Title: Homo sapiens EHD2 – EH domain-containing protein 2 [Q9NZN4] (entries 1 to 227 of 911)

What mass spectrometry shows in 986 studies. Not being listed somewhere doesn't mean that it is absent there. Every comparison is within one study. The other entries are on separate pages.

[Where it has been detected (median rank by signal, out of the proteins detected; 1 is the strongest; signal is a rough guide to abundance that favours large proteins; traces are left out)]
  visceral adipose tissue	no. 23 of 2300 (3 studies, 21 to 64)
  subcutaneous adipose tissue	no. 28 of 3100 (4 studies, 6 to 45)
  HFFF-TERT fibroblasts (Homo sapiens with human cytomegalovirus)	no. 51 of 5800 (1 study)
  adipocytes	no. 44 of 3700 (2 studies, 16 to 72)
  cultured adipocytes	no. 69 of 6000 (1 study)
  cancer-associated fibroblasts	no. 82 of 6700 (2 studies, 51 to 110)
  thoracic aorta	no. 91 of 6800 (1 study)
  MRC-5 cells (Homo sapiens with Simian adenovirus Y25 with Severe acute respiratory syndrome coronavirus 2)	no. 88 of 5900 (1 study)
  colon submucosa/wall	no. 64 of 3000 (1 study)
  BJ fibroblasts	no. 59 of 2500 (1 study)
  HFFF-TERT fibroblasts	no. 100 of 6900 (2 studies, 88 to 120)
  osteoblasts	no. 110 of 7100 (1 study)
  brown adipocytes	no. 76 of 3100 (1 study)
  HFFF-TERT fibroblasts (Homo sapiens with Vaccinia virus)	no. 120 of 6900 (2 studies, 92 to 140)
  uterosacral ligament	no. 42 of 870 (1 study)
  liver sinusoidal endothelial cells	no. 120 of 6800 (1 study)
  infrarenal aorta	no. 72 of 2300 (1 study)
  HFFF2 cells	no. 120 of 6700 (1 study)
  fibroblasts (Homo sapiens with Murine respirovirus)	no. 130 of 7300 (1 study)
  myospheres	no. 78 of 2500 (1 study)
  meibomian gland carcinoma cells	no. 100 of 3800 (1 study)
  internal thoracic artery endothelial cells	no. 96 of 3000 (1 study)
  dermal lymphatic endothelial cells	no. 120 of 4600 (1 study)
  fibroblasts	no. 140 of 5700 (6 studies, 64 to 370)
  blood outgrowth endothelial cells	no. 170 of 8300 (1 study)
  mammary gland	no. 58 of 950 (1 study)
  lung alveoli	no. 78 of 1700 (1 study)
  IMR-90 cells	no. 160 of 7500 (1 study)
  lung	no. 110 of 3100 (11 studies, middle half 69 to 440)
  liver endothelial cells	no. 180 of 8400 (1 study)
  pericytes	no. 160 of 6500 (1 study)
  breast	no. 96 of 2300 (6 studies, 62 to 520)
  lung microvascular endothelial cells	no. 140 of 4600 (1 study)
  HFF-1 cells (Homo sapiens with Human betaherpesvirus 5)	no. 150 of 5100 (1 study)
  paraganglioma	no. 130 of 3500 (1 study)
  aortic endothelial cells	no. 170 of 6100 (2 studies, 120 to 220)
  cardiac endothelial cells	no. 200 of 8400 (1 study)
  kidney endothelial cells	no. 200 of 8500 (1 study)
  BJ-5ta cells	no. 180 of 6400 (1 study)
  Tig120 fibroblasts	no. 130 of 3500 (1 study)
  QH cells	no. 130 of 3500 (1 study)
  muscle-tendon tissue	no. 120 of 3000 (1 study)
  bone marrow-derived mesenchymal stromal cells	no. 59 of 650 (1 study)
  lung endothelial cells	no. 210 of 8500 (1 study)
  cartilage chondrocytes	no. 130 of 3100 (1 study)
  skin fibroblasts	no. 150 of 3900 (10 studies, middle half 88 to 210)
  coronary artery smooth muscle cells	no. 140 of 3600 (2 studies, 110 to 180)
  umbilical artery	no. 54 of 500 (1 study)
  TIG-3 cells	no. 200 of 6700 (1 study)
  bone marrow mesenchymal stromal cells	no. 180 of 4800 (2 studies, 170 to 180)
  fibroblasts (Homo sapiens with human cytomegalovirus)	no. 210 of 6600 (1 study)
  left atrium	no. 190 of 5300 (1 study)
  peripheral nerve	no. 56 of 450 (1 study)
  testis	no. 160 of 3900 (2 studies, 98 to 230)
  skeletal muscle myotubes	no. 160 of 3400 (2 studies, 42 to 270)
  trigeminal ganglion	no. 130 of 2300 (1 study)
  dental pulp stem cells	no. 180 of 4400 (1 study)
  HFFF-TERT fibroblasts (Homo sapiens with Human betaherpesvirus 5)	no. 230 of 7000 (2 studies, 170 to 290)
  hTERT-BJ-5ta fibroblasts	no. 130 of 2300 (1 study)
  olfactory neuroepithelial cells	no. 150 of 2900 (1 study)
  valve interstitial cells	no. 240 of 7600 (1 study)
  brain endothelial cells	no. 260 of 8500 (1 study)
  placental villi	no. 160 of 3200 (1 study)
  Hs 578T cells	no. 210 of 5600 (2 studies, 72 to 350)
  endothelial colony forming cells	no. 260 of 8300 (1 study)
  femoral artery	no. 170 of 3600 (1 study)
  menstrual blood-derived mesenchymal stem cells	no. 100 of 1300 (1 study)
  BxPC-3 cells	no. 170 of 3300 (3 studies, 170 to 1500)
  dermis	no. 140 of 2300 (3 studies, 100 to 160)
  sural nerve	no. 88 of 920 (1 study)
  bone marrow stromal stem cells	no. 180 of 3700 (1 study)
  MRC-5 cells	no. 170 of 3500 (3 studies, 67 to 380)
  alveoli	no. 110 of 1400 (1 study)
  synovial membrane	no. 250 of 7000 (1 study)
  GAMG cells	no. 250 of 7000 (2 studies, 94 to 410)
  kidney tubular epithelial cells	no. 290 of 9200 (1 study)
  dermal fibroblasts	no. 220 of 5300 (10 studies, middle half 190 to 330)
  placental villi (Homo sapiens with Zika virus)	no. 170 of 3200 (1 study)
  outer foreskin	no. 75 of 600 (1 study)
  right atrium	no. 220 of 5200 (2 studies, 170 to 270)
  HUVEC	no. 240 of 6000 (7 studies, 93 to 1300)
  inner foreskin	no. 76 of 580 (1 study)
  HCCLM3 cells	no. 240 of 5800 (1 study)
  fibroblasts (Homo sapiens with Human betaherpesvirus 5)	no. 260 of 6900 (1 study)
  synovial fibroblasts	no. 150 of 2200 (3 studies, 110 to 430)
  bone marrow stromal cells	no. 170 of 2800 (2 studies, 150 to 200)
  meninges	no. 170 of 2800 (2 studies, 170 to 180)
  left ventricle	no. 240 of 5000 (5 studies, 220 to 430)
  placenta barrier model	no. 280 of 7000 (1 study)
  lymph node perfusate	no. 130 of 1500 (1 study)
  pericytes (Homo sapiens with Human immunodeficiency virus 1 with Severe acute respiratory syndrome coronavirus 2)	no. 280 of 6500 (1 study)
  articular cartilage	no. 210 of 3800 (2 studies, 190 to 230)
  olfactory mucosa	no. 200 of 3300 (1 study)
  myoblasts	no. 180 of 2700 (2 studies, 170 to 180)
  NCH82 cells	no. 180 of 2600 (1 study)
  gingival fibroblasts (Homo sapiens with Human alphaherpesvirus 1)	no. 250 of 5200 (1 study)
  mitral valve	no. 150 of 1900 (2 studies, 79 to 220)
  myoblasts (Homo sapiens with Zika virus)	no. 200 of 3300 (1 study)
  bone marrow mesenchymal progenitor cells	no. 210 of 3500 (1 study)
  bone marrow mesenchymal stem cells	no. 230 of 4000 (3 studies, 160 to 650)
  SGBS preadipocytes	no. 190 of 2600 (1 study)
  endometrial stromal cells	no. 130 of 1300 (1 study)
  carotid atherosclerotic plaque	no. 210 of 3000 (2 studies, 78 to 340)
  articular chondrocytes	no. 240 of 4000 (2 studies, 120 to 360)
  HFE145 cells	no. 190 of 2400 (1 study)
  prostate	no. 190 of 2500 (5 studies, 120 to 2300)
  cerebral arteries	no. 80 of 430 (1 study)
  WI-38 cells	no. 200 of 2500 (1 study)
  colon mucosa	no. 240 of 3700 (4 studies, 120 to 410)
  ovary	no. 230 of 3600 (2 studies, 230 to 240)
  heart left ventricle	no. 220 of 3100 (5 studies, 180 to 440)
  skull bone marrow	no. 260 of 4300 (1 study)
  brain microvascular endothelial cells	no. 280 of 4900 (5 studies, 230 to 380)
  pericytes (Homo sapiens with Severe acute respiratory syndrome coronavirus 2)	no. 330 of 6500 (1 study)
  adipose-derived stem cells	no. 230 of 3100 (1 study)
  right ventricle myocardium	no. 220 of 2600 (1 study)
  anus	no. 210 of 2600 (1 study)
  skin	no. 190 of 2000 (13 studies, middle half 130 to 260)
  cardiac fibroblasts	no. 240 of 3200 (2 studies, 160 to 330)
  peritoneum	no. 80 of 320 (1 study)
  mesangial cells	no. 380 of 6800 (1 study)
  foreskin fibroblasts	no. 250 of 3000 (3 studies, 78 to 300)
  HFF-1 cells (Homo sapiens with Monkeypox virus)	no. 250 of 3000 (1 study)
  lung tumor	no. 320 of 4700 (5 studies, 210 to 860)
  appendix	no. 210 of 2000 (1 study)
  intracranial artery	no. 96 of 420 (1 study)
  hepatic stellate cells	no. 380 of 6400 (1 study)
  nasal mucosa	no. 230 of 2400 (2 studies, 180 to 290)
  outer annulus fibrosus	no. 190 of 1500 (1 study)
  myocardium	no. 260 of 2800 (1 study)
  mature scar	no. 180 of 1400 (1 study)
  urinary bladder	no. 280 of 3100 (2 studies, 100 to 460)
  interventricular septum	no. 370 of 5400 (1 study)
  A549 cells (Homo sapiens with Human adenovirus C serotype 5)	no. 380 of 5600 (1 study)
  1321N1 cells	no. 540 of 11000 (1 study)
  coronary artery endothelial cells	no. 320 of 3900 (4 studies, 140 to 1100)
  decidua	no. 230 of 1900 (1 study)
  carotid artery	no. 190 of 1300 (2 studies, 130 to 240)
  BLM cells	no. 460 of 7700 (1 study)
  iris	no. 280 of 2800 (1 study)
  thrombus	no. 250 of 2300 (1 study)
  tumor pericytes	no. 400 of 5600 (1 study)
  mural thrombus	no. 220 of 1700 (1 study)
  left atrial appendage	no. 250 of 2200 (1 study)
  fibroblastic foci	no. 240 of 2000 (2 studies, 180 to 300)
  temporal artery	no. 350 of 4200 (1 study)
  coronary artery	no. 160 of 880 (1 study)
  Hs 766T cells	no. 260 of 2400 (2 studies, 250 to 280)
  HFF-1 cells	no. 370 of 4700 (4 studies, 82 to 660)
  KGN cells	no. 350 of 4100 (3 studies, 210 to 480)
  sonicate fluid	no. 290 of 2700 (1 study)
  endothelial cells	no. 290 of 2700 (2 studies, 77 to 510)
  amnion	no. 260 of 2100 (1 study)
  A549-hACE2 cells	no. 470 of 6700 (1 study)
  HFF cells infected with parasites (Toxoplasma gondii with Homo sapiens)	no. 370 of 4000 (1 study)
  occipital artery	no. 380 of 4200 (1 study)
  EA.hy926 cells	no. 530 of 7900 (2 studies, 500 to 560)
  A549-hACE2 cells (Homo sapiens with Severe acute respiratory syndrome coronavirus 2)	no. 490 of 6700 (1 study)
  soleus muscle	no. 410 of 4700 (2 studies, 360 to 460)
  umbilical vein endothelial cells	no. 390 of 4100 (6 studies, 270 to 1300)
  thyroid	no. 270 of 1900 (3 studies, 130 to 660)
  A-498 cells	no. 450 of 5300 (2 studies, 240 to 660)
  aortic valve	no. 380 of 3800 (1 study)
  NCI-H1975 cells	no. 470 of 5500 (2 studies, 330 to 600)
  left ventricle myocardium	no. 330 of 2700 (3 studies, 320 to 370)
  HepaRG cells	no. 300 of 2200 (3 studies, 220 to 310)
  palmar fascia	no. 81 of 160 (1 study)
  NCI-H1650 cells	no. 370 of 3300 (1 study)
  adrenal medulla	no. 320 of 2400 (1 study)
  HCA2 fibroblasts	no. 290 of 2000 (1 study)
  hTERT RPE-1 cells	no. 560 of 7100 (3 studies, 350 to 1000)
  dermal microvascular endothelial cells	no. 540 of 6700 (2 studies, 280 to 810)
  cervical squamous cell carcinoma cells	no. 530 of 6300 (1 study)
  iPSC-derived endothelial cells	no. 560 of 6700 (1 study)
  SaOS-2 cells	no. 570 of 7000 (1 study)
  skull	no. 450 of 4200 (2 studies, 220 to 680)
  KYSE-270 cells	no. 640 of 8300 (1 study)
  colon	no. 470 of 4300 (9 studies, middle half 180 to 630)
  kidney tubulointerstitium	no. 590 of 6800 (1 study)
  melanoma	no. 620 of 7300 (3 studies, 390 to 3400)
  A549 cells (Homo sapiens with Influenza B virus)	no. 530 of 5300 (1 study)
  A1847 cells	no. 480 of 4400 (1 study)
  mesenchymal stem cells	no. 510 of 4800 (4 studies, 97 to 770)
  arterial media	no. 190 of 670 (1 study)
  adrenal gland	no. 590 of 6300 (3 studies, 330 to 1000)
  tumor	no. 590 of 6200 (1 study)
  ARPE-19 cells	no. 610 of 6600 (2 studies, 360 to 870)
  nucleus pulposus	no. 220 of 830 (1 study)
  HFFF2 cells (Homo sapiens with Human betaherpesvirus 5)	no. 620 of 6800 (1 study)
  heart	no. 400 of 2800 (5 studies, 350 to 1100)
  HMC3 cells	no. 690 of 8100 (2 studies, 650 to 740)
  HSMM-C3 cells	no. 500 of 4100 (1 study)
  cartilage	no. 200 of 620 (1 study)
  HBLAK cells	no. 390 of 2400 (1 study)
  RCC4 cells	no. 620 of 6300 (1 study)
  pancreatic tumor	no. 560 of 5100 (4 studies, 390 to 840)
  inner annulus fibrosus	no. 250 of 970 (1 study)
  aortic smooth muscle cells	no. 570 of 5300 (1 study)
  placenta	no. 350 of 2000 (2 studies, 270 to 440)
  BT-549 cells	no. 610 of 5900 (4 studies, 190 to 990)
  SW1710 cells	no. 400 of 2500 (1 study)
  LN-229 cells	no. 260 of 1100 (1 study)
  pancreatic tumor stroma	no. 360 of 1900 (1 study)
  lung fibroblasts on scaffold	no. 160 of 390 (1 study)
  metastatic tumor	no. 380 of 2100 (1 study)
  myotubes	no. 430 of 2500 (3 studies, 200 to 500)
  cardiac microtissue	no. 500 of 3300 (1 study)
  NP/inner annulus fibrosus	no. 280 of 990 (1 study)
  1BR3-hTERT cells	no. 750 of 7400 (1 study)
  A549 cells	no. 690 of 6200 (31 studies, middle half 500 to 1000)
  A549 cells (Homo sapiens with Simian adenovirus Y25 with Severe acute respiratory syndrome coronavirus 2)	no. 710 of 6400 (1 study)
  spleen	no. 500 of 3200 (1 study)
  trophectoderm stem cells	no. 490 of 3000 (1 study)
  renal proximal tubular epithelial cells (Homo sapiens with BK polyomavirus)	no. 800 of 7500 (1 study)
  brain parenchyma	no. 220 of 570 (1 study)
  esophagus	no. 620 of 4600 (4 studies, 150 to 900)
  SW1990 cells	no. 770 of 7000 (1 study)
  gastric tumor stroma	no. 360 of 1500 (1 study)
  skeletal muscle	no. 430 of 2100 (17 studies, middle half 340 to 490)
  ECRF24 cells	no. 530 of 3300 (1 study)
  DU145 cells	no. 730 of 6200 (2 studies, 580 to 880)
  ileum	no. 550 of 3500 (1 study)
  oral squamous cell carcinoma	no. 630 of 4600 (1 study)
  SK-OV-3 cells	no. 620 of 4400 (4 studies, 490 to 1000)
  LX-2 cells	no. 800 of 7300 (2 studies, 570 to 1000)
  HBEC3-KT cells	no. 640 of 4600 (1 study)
  lymph node	no. 430 of 2000 (1 study)